# F2R Proteinase-activated receptor 1, Homo sapiens

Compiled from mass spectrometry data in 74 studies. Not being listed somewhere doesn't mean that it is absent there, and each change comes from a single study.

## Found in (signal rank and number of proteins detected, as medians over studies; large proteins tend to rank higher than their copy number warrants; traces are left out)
Ewing sarcoma cells — #950 of 7300 (1 study)
MRC-5 cells — #2600 of 5900 (1 study)
endothelial cells — #2200 of 4300 (1 study)
hepatic stellate cells — #2800 of 6400 (1 study)
ECRF24 cells — #2000 of 3300 (1 study)
MRC-5 cells (Homo sapiens with Simian adenovirus Y25 with Severe acute respiratory syndrome coronavirus 2) — #2800 of 5900 (1 study)
ARPE-19 cells — #3700 of 8300 (1 study)
melanoma cells — #3600 of 7400 (1 study)
anterior lens capsule — #3300 of 5500 (1 study)
endothelial colony forming cells — #4200 of 8300 (1 study)
IMR-90 cells — #4000 of 7500 (1 study)
MIA PaCa-2 cells — #3300 of 5200 (5 studies, 2000 to 5900)
PC-3 cells — #4600 of 9000 (1 study)
LM2 cells — #4200 of 7400 (1 study)
MelJuSo cells — #4000 of 6700 (1 study)
brain microvascular endothelial cells — #4100 of 6500 (2 studies, 3500 to 4700)
SUM159PT cells — #3800 of 5500 (1 study)
PSN1 cells — #5000 of 8900 (1 study)
1321N1 cells — #5700 of 11000 (1 study)
blood outgrowth endothelial cells — #5200 of 8300 (1 study)
lung endothelial cells — #5400 of 8500 (1 study)
HUVEC — #5500 of 8500 (1 study)
kidney tubular epithelial cells — #5800 of 9200 (1 study)
HT-1080 cells — #5600 of 8200 (1 study)
liver endothelial cells — #5700 of 8400 (1 study)
brain endothelial cells — #5700 of 8500 (1 study)
kidney endothelial cells — #5800 of 8500 (1 study)
cardiac endothelial cells — #5900 of 8400 (1 study)
aortic endothelial cells — #5900 of 8600 (1 study)

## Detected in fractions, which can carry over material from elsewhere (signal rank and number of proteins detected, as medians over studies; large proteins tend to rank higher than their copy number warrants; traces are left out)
pancreatic stellate cells, cell surface — #270 of 1800 (1 study)
ARPE-19 cells, extracellular vesicles — #380 of 1700 (1 study)
ARPE-19 cells, early endosomes — #480 of 2600 (1 study)
ARPE-19 cells, late endosomes — #710 of 2400 (1 study)

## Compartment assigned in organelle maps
plasma membrane — HEK293 cells, iNeurons

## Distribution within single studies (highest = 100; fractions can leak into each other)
central nervous system cancer cell lines 100, pleura cancer cell lines 61, bone cancer cell lines 48, thyroid cancer cells 47, down to breast cancer cell lines 10
REH cells cell surface 100
NALM-16 cells 100, ALL-SIL cells 84, CCRF-HSB-2 cells 80, RPMI-8402 cells 59, down to DND-41 cells 2
fractions of MDA-MB-231 cells: small extracellular vesicles 100, motile vesicles 39, blebbisomes 28, large extracellular vesicles 24

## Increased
3D culture vs 2D adherent culture, control shGFP cells — human A673 Ewing sarcoma cells — 1.4x (n=3)
doxycycline-induced EWSR1-FLI1 knockdown vs untreated — human A673 Ewing sarcoma cells with doxycycline-inducible EWSR1-FLI1 shRNA — 4x (n=3)
1% O2 vs 20% O2 for 7 days — primary human coronary artery endothelial cells cultured for 7 days — 9.1x (n=5)
STM METTL3 inhibitor vs DMSO — cultured human cells — 1.6x (n=4)
doxycycline-induced EWSR1-FLI1 knockdown vs untreated — human EW-1 Ewing sarcoma cells with doxycycline-inducible EWSR1-FLI1 shRNA — 3.6x (n=3)
chloroquine vs untreated — human Hap1 cells — 3.1x (n=2)
chloroquine vs untreated, both DDI2 knockout — human Hap1 cells — 2.7x (n=2)
gefitinib-resistant HCC827/GR vs parental HCC827 — human HCC827 lung adenocarcinoma cells — quantified only in GR resistant (n=3)
MG132 (from 2 h after infection) vs no MG132, in vaccinia virus infection at 12 h — human HFFF-TERT fibroblasts — 1.6x (n=3)
Torin2 (24 h) vs DMSO — human HMC3 microglial cells — 1.7x (n=3)
10 mM FAC vs untreated — human Huh7 hepatoma cells — 2.3x (n=4)
10 mM FAC with copper vs untreated — human Huh7 hepatoma cells — 2.1x (n=4)
9 days of differentiation vs undifferentiated iPSCs — human iPSC-derived NGN2-induced glial-free excitatory neurons (igNeurons) differentiated from iPSCs — quantified only in Day 9 (n=3)
day 40 neurons vs undifferentiated iPSCs — human iPSC-derived NGN2-induced glial-free excitatory neurons (igNeurons) differentiated from iPSCs — quantified only in Day 40 (n=3)
day 7 of neuronal differentiation vs undifferentiated iPSCs — human KOLF2.1J iPSCs differentiated into neurons in culture — 4.8x (n=5)
day 10 of neuronal differentiation vs undifferentiated iPSCs — human KOLF2.1J iPSCs differentiated into neurons in culture — 6.5x (n=5)
day 14 of neuronal differentiation vs undifferentiated iPSCs — human KOLF2.1J iPSCs differentiated into neurons in culture — 7.3x (n=5)
day 21 of neuronal differentiation vs undifferentiated iPSCs — human KOLF2.1J iPSCs differentiated into neurons in culture — 8x (n=5)
day 28 of neuronal differentiation vs undifferentiated iPSCs — human KOLF2.1J iPSCs differentiated into neurons in culture — 6.3x (n=5)
MYLIP knockdown vs non-targeting control — lysosomes isolated by Lyso-IP from human K562 CRISPRi cells (total lysosomal extract) — 1.3x (n=3)
ATP6V1E1 knockdown vs non-targeting control — lysosomes isolated by Lyso-IP from human K562 CRISPRi cells (total lysosomal extract) — 2.4x (n=3)
palbociclib (7 days) vs DMSO, in serum-containing medium — human MDA-MB-231 breast cancer cells — 2.9x (n=2)
palbociclib (7 days) vs DMSO, serum-free medium for the last 24 h — human MDA-MB-231 breast cancer cells — 1.8x (n=3)
500 nM brequinar (7 days) vs DMSO — human PaTu-8902 pancreatic cancer cells — 1.7x (n=3)
5 uM brequinar (7 days) vs DMSO — human PaTu-8902 pancreatic cancer cells — 1.3x (n=3)
doxycycline-induced EWSR1-FLI1 knockdown vs untreated — human RD-ES Ewing sarcoma cells with doxycycline-inducible EWSR1-FLI1 shRNA — 1.9x (n=3)
chloroquine vs untreated — small extracellular vesicles from human triple-negative breast cancer cells — 1.6x (n=3)
chloroquine vs untreated, both in MAP1LC3B knockout — small extracellular vesicles from human triple-negative breast cancer cells — 1.9x (n=2)

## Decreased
shRPL3 with RPL3L expression vs parental RPL3-expressing cells, both with doxycycline for 8 days — human AC16 cardiomyocyte cell line cells — 2x (n=3)
COVID-19 patients vs healthy controls — high-abundance-protein-depleted serum from adult humans — 1.3x (n=7)
TSPAN2 overexpression vs CD63 overexpression — extracellular vesicles from human HEK-293T cells — quantified only in CD63 (n=3)
vaccinia virus 8 h vs 18 h mock — human HFFF-TERT fibroblasts — 1.3x (n=3)
vaccinia virus infection (18 h) vs mock — human HFFF-TERT fibroblasts, cell-surface glycoprotein enrichment — 1.8x (n=2)
Inflachromene (5 days) vs untreated — proliferative early-passage human IMR90 lung fibroblasts — 2.2x (n=3)
hydrogen peroxide (2 h, lysed 24 h later) vs untreated — proliferative early-passage human IMR90 lung fibroblasts — 1.8x (n=3)
iPSC 201B7 vs parental dermal fibroblasts — human induced pluripotent stem cells 201B7 vs human dermal fibroblasts HDF1388 in culture — 4.9x (n=3)
triciribine (24 h) vs DMSO (24 h) — human KASUMI-10 acute lymphoblastic leukemia cells — 1.3x (n=4)
PUM2 siRNA vs non-targeting siRNA — human KGN granulosa tumor cells — 1.6x (n=3)
TR-57 (150 nM, 48 h) vs DMSO vehicle — human MDA-MB-231 triple-negative breast cancer cells — 2.7x (n=11)
wild-type FLI1 overexpression vs empty vector — human MEG-01 megakaryoblastic cells — 1.5x (n=4)
sotorasib (3 days) vs DMSO — human pancreatic ductal adenocarcinoma cells — 2.1x (n=3)
JWJ-01-306 (3 days) vs DMSO — human pancreatic ductal adenocarcinoma cells — 1.6x (n=3)
sotorasib (5 days) vs DMSO — human pancreatic ductal adenocarcinoma cells — 2.3x (n=3)
compound T (48 h) vs DMSO — human PC3 cells — 2.2x (n=3)
day 3 vs day 0 of neuronal induction, 2D culture — human ReNcell neural stem cells differentiated into neurons — 1.8x (n=2)
day 8 vs day 0 of neuronal induction, 2D culture — human ReNcell neural stem cells differentiated into neurons — 1.6x (n=2)
day 3 vs day 0 of neuronal induction, 3D culture — human ReNcell neural stem cells differentiated into neurons — 1.7x (n=2)
day 8 vs day 0 of neuronal induction, 3D culture — human ReNcell neural stem cells differentiated into neurons — 1.6x (n=2)
day 18 vs day 0 of neuronal induction, 3D culture — human ReNcell neural stem cells differentiated into neurons — 1.4x (n=2)
CDS2 knockout vs control sgRNA — human SK-MEL-2 melanoma cells — 2.3x (n=4)
temozolomide for 10 days vs untreated — human U251 glioblastoma cells under continuous temozolomide treatment — 2.6x (n=5)
temozolomide for 13 days vs untreated — human U251 glioblastoma cells under continuous temozolomide treatment — 2.3x (n=5)
EL133 vs DMSO — human U2OS cells — 1.7x (n=4)
Bardoxolone vs DMSO — human U2OS cells — 2.3x (n=4)

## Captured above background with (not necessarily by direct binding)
anti-PD-L1 proximity biotinylation pull-down vs IgG1 isotype control — streptavidin pull-downs of surface proximity-biotinylated proteins from human BLM melanoma cells — 4.5x (n=3)
biotinylated glycoproteins vs non-biotinylated background, parental cells — cell surface of human 293T cells — quantified only in PAR surface (n=4)
biotinylated glycoproteins vs non-biotinylated background, TECPR2 mutant cells — cell surface of human 293T cells — quantified only in MUT surface (n=4)
wild-type envelope pull-down vs control pull-down — anti-FLAG pull-downs from human Huh7 cells expressing FLAG-tagged dengue virus envelope protein — quantified only in Huh7 WT E (n=3)
E273T envelope pull-down vs control pull-down — anti-FLAG pull-downs from human Huh7 cells expressing FLAG-tagged dengue virus envelope protein — quantified only in Huh7 E273T (n=3)
mEGFP-SEC22B pull-down vs mEGFP alone pull-down — GFP-Trap pull-downs from lentivirally transduced human HUVECs — quantified only in SEC22B-GFP (n=3)
endocytosed biotinylated capture vs control capture, hypoxia — streptavidin pull-downs from patient-derived glioblastoma culture U3017MG — quantified only in Endocytosed hypoxia (n=3)

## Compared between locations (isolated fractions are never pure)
hepatic stellate cells vs hepatocytes — Homo sapiens — quantified only in Stellate cells (n=3)
MoVes vs small EVs — extracellular vesicles from human MDA-MB-231 breast cancer cells — 2.5x lower (n=3)

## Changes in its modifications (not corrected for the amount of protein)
S396 phosphorylation (P25116): cisplatin for 24 h vs untreated, V5 control cells — human OVCAR5 ovarian cancer cells — 1.6x higher (n=4)
S399 phosphorylation (P25116): CRP-XL (10 µg/ml, 5 min) vs resting — washed blood platelets from healthy adult volunteers — 1.4x higher (n=5)
S399 phosphorylation (P25116): 10 µM ALGERNON (72 h) vs untreated — human U251 glioblastoma cells — 2.4x higher (n=4)
S400 phosphorylation (P25116): 10% serum (10 min) vs untreated — human ML-1 cells — 2.3x lower (n=4)
S400 phosphorylation (P25116): 10 µM ALGERNON (72 h) vs untreated — human U251 glioblastoma cells — 2.4x higher (n=4)
S406 phosphorylation (P25116): 10% serum (10 min) vs untreated — human cardiac myocytes (HCM) in culture — 2.1x lower (n=4)
S406 phosphorylation (P25116): 10% serum (10 min) vs untreated — human ML-1 cells — 4.9x lower (n=4)
S413 phosphorylation (P25116): cisplatin for 24 h vs untreated, V5-CT45 cells — human OVCAR5 ovarian cancer cells — 2x lower (n=4)
S418 phosphorylation (P25116): ARS-1620 (24 h) vs DMSO — human MIA PaCa-2 pancreatic cancer cells grown in 3D ultra-low adherence culture — 3.8x lower (n=3)
S418 phosphorylation (P25116): DYRK1B-SFB overexpression (doxycycline, 36 h) vs DYRK1B control line — human RPE1 epithelial cells — 1.6x higher (n=2)
S418 phosphorylation (P25116): DYRK1A(WT)-SFB overexpression vs parental — human RPE-1 retinal pigment epithelial cells — 1.3x higher (n=4)
S418 phosphorylation (P25116): 10 µM L41 (72 h) vs untreated — human U251 glioblastoma cells — 1.7x lower (n=4)